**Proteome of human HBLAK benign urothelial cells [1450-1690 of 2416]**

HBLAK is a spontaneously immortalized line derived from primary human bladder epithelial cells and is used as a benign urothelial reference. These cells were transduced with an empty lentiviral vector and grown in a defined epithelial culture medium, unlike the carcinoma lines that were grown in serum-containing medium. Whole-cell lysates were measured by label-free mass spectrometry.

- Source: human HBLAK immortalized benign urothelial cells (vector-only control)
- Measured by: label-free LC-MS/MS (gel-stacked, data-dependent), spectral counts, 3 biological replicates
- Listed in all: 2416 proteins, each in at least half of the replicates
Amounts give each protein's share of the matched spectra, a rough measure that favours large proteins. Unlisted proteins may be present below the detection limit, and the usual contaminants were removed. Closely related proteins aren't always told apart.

- CISD2 – CDGSH iron-sulfur domain-containing protein 2 [Q8N5K1]  0.017%
- DHTKD1 – 2-oxoadipate dehydrogenase complex component E1 [Q96HY7]  0.017%
- SDF2L1 – Stromal cell-derived factor 2-like protein 1 [Q9HCN8]  0.017%
- STIM1 – Stromal interaction molecule 1 [Q13586]  0.017%
- ATPAF1 – ATP synthase mitochondrial F1 complex assembly factor 1 [Q5TC12]  0.017%
- ARF5 – ADP-ribosylation factor 5 [P84085]  0.017%
- KPNA3 – Importin subunit alpha-4 [O00505]  0.017%
- COX5B – Cytochrome c oxidase subunit 5B, mitochondrial [P10606]  0.017%
- UTP20 – Small subunit processome component 20 homolog [O75691]  0.017%
- S100A16 – Protein S100-A16 [Q96FQ6]  0.017%
- SUPV3L1 – ATP-dependent RNA helicase SUPV3L1, mitochondrial [Q8IYB8]  0.017%
- PHF5A – PHD finger-like domain-containing protein 5A [Q7RTV0]  0.017%
- CYB5R1 – NADH-cytochrome b5 reductase 1 [Q9UHQ9]  0.017%
- MGME1 – Mitochondrial genome maintenance exonuclease 1 [Q9BQP7]  0.017%
- TMEM97 – Sigma intracellular receptor 2 [Q5BJF2]  0.017%
- EPN2 – Epsin-2 [O95208]  0.017%
- MMUT – Methylmalonyl-CoA mutase, mitochondrial [P22033]  0.017%
- TARS2 – Threonine--tRNA ligase, mitochondrial [Q9BW92]  0.017%
- TCOF1 – Treacle protein [Q13428]  0.017%
- CORO2A – Coronin-2A [Q92828]  0.017%
- MECR – Enoyl-[acyl-carrier-protein] reductase, mitochondrial [Q9BV79]  0.017%
- TIA1 – Cytotoxic granule associated RNA binding protein TIA1 [P31483]  0.017%
- CNPY2 – Protein canopy homolog 2 [Q9Y2B0]  0.017%
- IGFBP7 – Insulin-like growth factor-binding protein 7 [Q16270]  0.017%
- BRD3 – Bromodomain-containing protein 3 [Q15059]  0.017%
- EXOSC9 – Exosome complex component RRP45 [Q06265]  0.017%
- EIF3C – Eukaryotic translation initiation factor 3 subunit C [Q99613]  0.017%
- KIAA2013 – Uncharacterized protein KIAA2013 [Q8IYS2]  0.017%
- RPS13 – Small ribosomal subunit protein uS15 [P62277]  0.017%
- GPAA1 – GPI-anchor transamidase component GPAA1 [O43292]  0.017%
- HIP1 – Huntingtin-interacting protein 1 [O00291]  0.017%
- TASOR – Protein TASOR [Q9UK61]  0.017%
- EMP3 – Epithelial membrane protein 3 [P54852]  0.017%
- MAU2 – MAU2 chromatid cohesion factor homolog [Q9Y6X3]  0.017%
- SPNS1 – Protein spinster homolog 1 [Q9H2V7]  0.017%
- SEC16A – Protein transport protein Sec16A [O15027]  0.017%
- INTS10 – Integrator complex subunit 10 [Q9NVR2]  0.017%
- FAHD2A – Oxaloacetate tautomerase FAHD2A, mitochondrial [Q96GK7]  0.017%
- MRPL3 – Large ribosomal subunit protein uL3m [P09001]  0.017%
- ATP1B1 – Sodium/potassium-transporting ATPase subunit beta-1 [P05026]  0.017%
- EDC4 – Enhancer of mRNA-decapping protein 4 [Q6P2E9]  0.017%
- PALS2 – Protein PALS2 [Q9NZW5]  0.017%
- TWF2 – Twinfilin-2 [Q6IBS0]  0.017%
- WDR12 – Ribosome biogenesis protein WDR12 [Q9GZL7]  0.017%
- SIN3A – Paired amphipathic helix protein Sin3a [Q96ST3]  0.017%
- TGFB1 – Transforming growth factor beta-1 proprotein [P01137]  0.017%
- MTIF2 – Translation initiation factor IF-2, mitochondrial [P46199]  0.017%
- LMF2 – Lipase maturation factor 2 [Q9BU23]  0.017%
- RRP9 – U3 small nucleolar RNA-interacting protein 2 [O43818]  0.017%
- FMR1 – Fragile X messenger ribonucleoprotein 1 [Q06787]  0.017%
- AKAP8 – A-kinase anchor protein 8 [O43823]  0.017%
- HARS1 – Histidine--tRNA ligase, cytoplasmic [P12081]  0.017%
- FDPS – Farnesyl pyrophosphate synthase [P14324]  0.017%
- TFAM – Transcription factor A, mitochondrial [Q00059]  0.017%
- SLC2A1 – Solute carrier family 2, facilitated glucose transporter member 1 [P11166]  0.017%
- MICAL2 – [F-actin]-monooxygenase MICAL2 [O94851]  0.017%
- MSH2 – DNA mismatch repair protein Msh2 [P43246]  0.017%
- DERL1 – Derlin-1 [Q9BUN8]  0.017%
- POFUT1 – GDP-fucose protein O-fucosyltransferase 1 [Q9H488]  0.016%
- CWC27 – Spliceosome-associated protein CWC27 homolog [Q6UX04]  0.016%
- TIMMDC1 – Complex I assembly factor TIMMDC1, mitochondrial [Q9NPL8]  0.016%
- MTO1 – 5-taurinomethyluridine-[tRNA] synthase subunit MTO1, mitochondrial [Q9Y2Z2]  0.014%
- HSPA13 – Heat shock 70 kDa protein 13 [P48723]  0.014%
- STX6 – Syntaxin-6 [O43752]  0.014%, seen in 2 of 3
- SGSH – N-sulphoglucosamine sulphohydrolase [P51688]  0.014%, seen in 2 of 3
- NUDT16L1 – Tudor-interacting repair regulator protein [Q9BRJ7]  0.014%, seen in 2 of 3
- SH3GLB1 – Endophilin-B1 [Q9Y371]  0.014%
- GMPS – GMP synthase [glutamine-hydrolyzing] [P49915]  0.014%
- ERGIC2 – Endoplasmic reticulum-Golgi intermediate compartment protein 2 [Q96RQ1]  0.014%
- TUBA4A – Tubulin alpha-4A chain [P68366]  0.014%
- SPCS2 – Signal peptidase complex subunit 2 [Q15005]  0.014%
- DDX39A – ATP-dependent RNA helicase DDX39A [O00148]  0.014%
- GFM2 – Ribosome-releasing factor 2, mitochondrial [Q969S9]  0.014%
- MRPL16 – Large ribosomal subunit protein uL16m [Q9NX20]  0.014%
- BANF1 – Barrier-to-autointegration factor [O75531]  0.014%
- MACROD1 – ADP-ribose glycohydrolase MACROD1 [Q9BQ69]  0.014%
- KMT2D – Histone-lysine N-methyltransferase 2D [O14686]  0.014%
- GTF3C2 – General transcription factor 3C polypeptide 2 [Q8WUA4]  0.014%
- TOE1 – Target of EGR1 protein 1 [Q96GM8]  0.014%
- BYSL – Bystin [Q13895]  0.014%
- POLR1F – DNA-directed RNA polymerase I subunit RPA43 [Q3B726]  0.014%
- VAMP3 – Vesicle-associated membrane protein 3 [Q15836]  0.014%
- EPS8L2 – Epidermal growth factor receptor kinase substrate 8-like protein 2 [Q9H6S3]  0.014%
- PLD2 – Phospholipase D2 [O14939]  0.014%
- MRPS2 – Small ribosomal subunit protein uS2m [Q9Y399]  0.014%
- PARP9 – Protein mono-ADP-ribosyltransferase PARP9 [Q8IXQ6]  0.014%
- SMARCB1 – SWI/SNF-related matrix-associated actin-dependent regulator of chromatin subfamily B member 1 [Q12824]  0.014%
- DDX56 – Probable ATP-dependent RNA helicase DDX56 [Q9NY93]  0.014%
- PACSIN3 – Protein kinase C and casein kinase substrate in neurons protein 3 [Q9UKS6]  0.014%
- PISD – Phosphatidylserine decarboxylase proenzyme, mitochondrial [Q9UG56]  0.014%
- ETF1 – Eukaryotic peptide chain release factor subunit 1 [P62495]  0.014%
- ADRM1 – Proteasomal ubiquitin receptor ADRM1 [Q16186]  0.014%, seen in 2 of 3
- NDUFB4 – NADH dehydrogenase [ubiquinone] 1 beta subcomplex subunit 4 [O95168]  0.014%
- FADS3 – Fatty acid desaturase 3 [Q9Y5Q0]  0.014%
- PTRH2 – Peptidyl-tRNA hydrolase 2, mitochondrial [Q9Y3E5]  0.014%
- TMTC3 – Protein O-mannosyl-transferase TMTC3 [Q6ZXV5]  0.014%
- MRPL24 – Large ribosomal subunit protein uL24m [Q96A35]  0.014%
- SEC31A – Protein transport protein Sec31A [O94979]  0.014%
- EXOC4 – Exocyst complex component 4 [Q96A65]  0.014%
- OXA1L – Mitochondrial inner membrane protein OXA1L [Q15070]  0.014%
- S100A14 – Protein S100-A14 [Q9HCY8]  0.014%
- RPS15A – Small ribosomal subunit protein uS8 [P62244]  0.014%
- RBM19 – Probable RNA-binding protein 19 [Q9Y4C8]  0.014%
- ACSF3 – Malonate--CoA ligase ACSF3, mitochondrial [Q4G176]  0.014%
- LRRC8A – Volume-regulated anion channel subunit LRRC8A [Q8IWT6]  0.014%
- NDUFAF4 – NADH dehydrogenase [ubiquinone] 1 alpha subcomplex assembly factor 4 [Q9P032]  0.014%
- PYCR1 – Pyrroline-5-carboxylate reductase 1, mitochondrial [P32322]  0.014%
- SYTL1 – Synaptotagmin-like protein 1 [Q8IYJ3]  0.014%
- GAR1 – H/ACA ribonucleoprotein complex subunit 1 [Q9NY12]  0.014%
- FTSJ3 – pre-rRNA 2'-O-ribose RNA methyltransferase FTSJ3 [Q8IY81]  0.014%
- YBX3 – Y-box-binding protein 3 [P16989]  0.014%
- TRMT61A – tRNA (adenine(58)-N(1))-methyltransferase catalytic subunit TRMT61A [Q96FX7]  0.014%
- CA12 – Carbonic anhydrase 12 [O43570]  0.014%
- MARCKS – Myristoylated alanine-rich C-kinase substrate [P29966]  0.014%
- APRT – Adenine phosphoribosyltransferase [P07741]  0.014%
- IGSF3 – Immunoglobulin superfamily member 3 [O75054]  0.014%
- BAZ1B – Tyrosine-protein kinase BAZ1B [Q9UIG0]  0.014%
- MPDU1 – Mannose-P-dolichol utilization defect 1 protein [O75352]  0.014%
- NDUFA4 – Cytochrome c oxidase subunit NDUFA4 [O00483]  0.014%
- ACOT13 – Acyl-coenzyme A thioesterase 13 [Q9NPJ3]  0.014%
- HDHD5 – Haloacid dehalogenase-like hydrolase domain-containing 5 [Q9BXW7]  0.014%
- BCKDK – Branched-chain alpha-ketoacid dehydrogenase kinase [O14874]  0.014%
- SELENOO – Protein adenylyltransferase SelO, mitochondrial [Q9BVL4]  0.014%
- CTDSPL2 – CTD small phosphatase-like protein 2 [Q05D32]  0.014%
- UQCC1 – Ubiquinol-cytochrome c reductase complex assembly factor 1 [Q9NVA1]  0.014%
- NMNAT1 – Nicotinamide/nicotinic acid mononucleotide adenylyltransferase 1 [Q9HAN9]  0.014%
- KIF5B – Kinesin-1 heavy chain [P33176]  0.014%
- ATP6V1E1 – V-type proton ATPase subunit E 1 [P36543]  0.014%
- IDH3G – Isocitrate dehydrogenase [NAD] subunit gamma, mitochondrial [P51553]  0.014%
- MED1 – Mediator of RNA polymerase II transcription subunit 1 [Q15648]  0.014%
- H2AC4 – Histone H2A type 1-B/E [P04908]  0.014%
- HIGD1A – HIG1 domain family member 1A, mitochondrial [Q9Y241]  0.014%
- HAT1 – Histone acetyltransferase type B catalytic subunit [O14929]  0.014%
- SRSF2 – Serine/arginine-rich splicing factor 2 [Q01130]  0.014%
- SELENOF – Selenoprotein F [O60613]  0.014%
- IMP3 – U3 small nucleolar ribonucleoprotein protein IMP3 [Q9NV31]  0.014%
- RPL27A – Large ribosomal subunit protein uL15 [P46776]  0.014%
- CSTF1 – Cleavage stimulation factor subunit 1 [Q05048]  0.014%
- RO60 – RNA-binding protein RO60 [P10155]  0.014%
- SRP54 – Signal recognition particle subunit SRP54 [P61011]  0.014%
- ACTL6A – Actin-like protein 6A [O96019]  0.014%
- LSM3 – U6 snRNA-associated Sm-like protein LSm3 [P62310]  0.014%
- CSNK1A1 – Casein kinase I isoform alpha [P48729]  0.014%
- PPP1CC – Serine/threonine-protein phosphatase PP1-gamma catalytic subunit [P36873]  0.014%
- UBLCP1 – Ubiquitin-like domain-containing CTD phosphatase 1 [Q8WVY7]  0.014%
- GSTO1 – Glutathione S-transferase omega-1 [P78417]  0.014%
- CPSF6 – Cleavage and polyadenylation specificity factor subunit 6 [Q16630]  0.014%
- WAPL – Wings apart-like protein homolog [Q7Z5K2]  0.014%
- CAVIN3 – Caveolae-associated protein 3 [Q969G5]  0.014%
- SKP1 – S-phase kinase-associated protein 1 [P63208]  0.014%
- KDELR2 – ER lumen protein-retaining receptor 2 [P33947]  0.014%
- RSF1 – Remodeling and spacing factor 1 [Q96T23]  0.014%
- MFSD10 – Major facilitator superfamily domain-containing protein 10 [Q14728]  0.014%
- GPI – Glucose-6-phosphate isomerase [P06744]  0.014%
- MBLAC2 – Acyl-coenzyme A thioesterase MBLAC2 [Q68D91]  0.014%
- FARSA – Phenylalanine--tRNA ligase alpha subunit [Q9Y285]  0.014%
- COPE – Coatomer subunit epsilon [O14579]  0.014%
- PIGK – GPI-anchor transamidase [Q92643]  0.014%
- C17orf75 – Protein Njmu-R1 [Q9HAS0]  0.014%
- PURB – Transcriptional regulator protein Pur-beta [Q96QR8]  0.014%
- CTBP1 – C-terminal-binding protein 1 [Q13363]  0.014%
- TRMT1L – tRNA (guanine(27)-N(2))-dimethyltransferase [Q7Z2T5]  0.014%
- WDR26 – WD repeat-containing protein 26 [Q9H7D7]  0.014%
- HCCS – Holocytochrome c-type synthase [P53701]  0.014%
- PRDX6 – Peroxiredoxin-6 [P30041]  0.014%
- SUGP2 – SURP and G-patch domain-containing protein 2 [Q8IX01]  0.014%
- HRAS – GTPase HRas [P01112]  0.014%
- SVIL – Supervillin [O95425]  0.014%, seen in 2 of 3
- RPS9 – Small ribosomal subunit protein uS4 [P46781]  0.014%
- RFC5 – Replication factor C subunit 5 [P40937]  0.014%
- PUM3 – Pumilio homolog 3 [Q15397]  0.014%
- TPM3 – Tropomyosin alpha-3 chain [P06753]  0.014%
- RNPS1 – RNA-binding protein with serine-rich domain 1 [Q15287]  0.014%
- PCM1 – Pericentriolar material 1 protein [Q15154]  0.014%
- RRP1 – Ribosomal RNA processing protein 1 homolog A [P56182]  0.014%
- MRPL23 – Large ribosomal subunit protein uL23m [Q16540]  0.014%
- PRKAR1A – cAMP-dependent protein kinase type I-alpha regulatory subunit [P10644]  0.014%
- DOCK10 – Dedicator of cytokinesis protein 10 [Q96BY6]  0.014%
- EARS2 – Nondiscriminating glutamyl-tRNA synthetase EARS2, mitochondrial [Q5JPH6]  0.014%
- TMCO1 – Calcium load-activated calcium channel [Q9UM00]  0.014%
- DNAJA1 – DnaJ homolog subfamily A member 1 [P31689]  0.014%
- RPA1 – Replication protein A 70 kDa DNA-binding subunit [P27694]  0.014%
- POLR2E – DNA-directed RNA polymerases I, II, and III subunit RPABC1 [P19388]  0.014%
- DIS3 – Exosome complex exonuclease RRP44 [Q9Y2L1]  0.014%
- SMC6 – Structural maintenance of chromosomes protein 6 [Q96SB8]  0.014%
- ABCC1 – Multidrug resistance-associated protein 1 [P33527]  0.014%
- MRPS9 – Small ribosomal subunit protein uS9m [P82933]  0.014%
- PSMB9 – Proteasome subunit beta type-9 [P28065]  0.014%
- PCNA – Proliferating cell nuclear antigen [P12004]  0.014%
- LAMTOR3 – Ragulator complex protein LAMTOR3 [Q9UHA4]  0.014%
- ANTXR2 – Anthrax toxin receptor 2 [P58335]  0.014%
- PIK3IP1 – Phosphoinositide-3-kinase-interacting protein 1 [Q96FE7]  0.014%
- DNAJC5 – DnaJ homolog subfamily C member 5 [Q9H3Z4]  0.014%
- HACL1 – 2-hydroxyacyl-CoA lyase 1 [Q9UJ83]  0.014%
- CTBS – Di-N-acetylchitobiase [Q01459]  0.014%
- NUMB – Protein numb homolog [P49757]  0.014%
- RUFY1 – RUN and FYVE domain-containing protein 1 [Q96T51]  0.014%
- IFI35 – Interferon-induced 35 kDa protein [P80217]  0.014%
- ZNF618 – Zinc finger protein 618 [Q5T7W0]  0.014%
- ALG11 – GDP-Man:Man(3)GlcNAc(2)-PP-Dol alpha-1,2-mannosyltransferase [Q2TAA5]  0.014%
- EHD1 – EH domain-containing protein 1 [Q9H4M9]  0.014%
- MRPS18B – Small ribosomal subunit protein mS40 [Q9Y676]  0.014%
- EFEMP1 – EGF-containing fibulin-like extracellular matrix protein 1 [Q12805]  0.014%, seen in 2 of 3
- MTHFD2 – Bifunctional methylenetetrahydrofolate dehydrogenase/cyclohydrolase, mitochondrial [P13995]  0.014%, seen in 2 of 3
- CLPTM1 – Putative lipid scramblase CLPTM1 [O96005]  0.014%, seen in 2 of 3
- NECTIN1 – Nectin-1 [Q15223]  0.014%, seen in 2 of 3
- HDGF – Hepatoma-derived growth factor [P51858]  0.014%, seen in 2 of 3
- KPNA1 – Importin subunit alpha-5 [P52294]  0.014%, seen in 2 of 3
- PSMF1 – Proteasome inhibitor PI31 subunit [Q92530]  0.012%, seen in 2 of 3
- MCU – Calcium uniporter protein, mitochondrial [Q8NE86]  0.012%, seen in 2 of 3
- LARP1 – La-related protein 1 [Q6PKG0]  0.012%, seen in 2 of 3
- ITGB5 – Integrin beta-5 [P18084]  0.012%, seen in 2 of 3
- PPP1R8 – Nuclear inhibitor of protein phosphatase 1 [Q12972]  0.012%, seen in 2 of 3
- GEMIN5 – Gem-associated protein 5 [Q8TEQ6]  0.012%, seen in 2 of 3
- MRPL43 – Large ribosomal subunit protein mL43 [Q8N983]  0.012%, seen in 2 of 3
- LCLAT1 – Lysocardiolipin acyltransferase 1 [Q6UWP7]  0.012%
- MRPS34 – Small ribosomal subunit protein mS34 [P82930]  0.012%
- AATF – Protein AATF [Q9NY61]  0.012%
- DNAJC19 – Mitochondrial import inner membrane translocase subunit TIM14 [Q96DA6]  0.012%
- DDX18 – ATP-dependent RNA helicase DDX18 [Q9NVP1]  0.012%
- MED12 – Mediator of RNA polymerase II transcription subunit 12 [Q93074]  0.012%
- NIPBL – Nipped-B-like protein [Q6KC79]  0.012%
- UTP15 – U3 small nucleolar RNA-associated protein 15 homolog [Q8TED0]  0.012%
- SRSF11 – Serine/arginine-rich splicing factor 11 [Q05519]  0.012%
- BAK1 – Bcl-2 homologous antagonist/killer [Q16611]  0.012%, seen in 2 of 3
- COPS5 – COP9 signalosome complex subunit 5 [Q92905]  0.012%, seen in 2 of 3
- STX12 – Syntaxin-12 [Q86Y82]  0.012%, seen in 2 of 3
- MPST – 3-mercaptopyruvate sulfurtransferase [P25325]  0.012%, seen in 2 of 3
- MRRF – Ribosome-recycling factor, mitochondrial [Q96E11]  0.012%, seen in 2 of 3
- NDUFB9 – NADH dehydrogenase [ubiquinone] 1 beta subcomplex subunit 9 [Q9Y6M9]  0.012%, seen in 2 of 3
- NDUFA5 – NADH dehydrogenase [ubiquinone] 1 alpha subcomplex subunit 5 [Q16718]  0.012%
- TMX3 – Protein disulfide-isomerase TMX3 [Q96JJ7]  0.012%
- KDSR – 3-ketodihydrosphingosine reductase [Q06136]  0.012%
- TOR4A – Torsin-4A [Q9NXH8]  0.012%
- SPRYD7 – SPRY domain-containing protein 7 [Q5W111]  0.012%
- MPZL1 – Myelin protein zero-like protein 1 [O95297]  0.012%
- EXOSC6 – Exosome complex component MTR3 [Q5RKV6]  0.012%
- NGDN – Neuroguidin [Q8NEJ9]  0.012%
- RTN4IP1 – NAD(P)H oxidoreductase RTN4IP1, mitochondrial [Q8WWV3]  0.012%
- NDUFS7 – NADH dehydrogenase [ubiquinone] iron-sulfur protein 7, mitochondrial [O75251]  0.012%
- DPP7 – Dipeptidyl peptidase 2 [Q9UHL4]  0.012%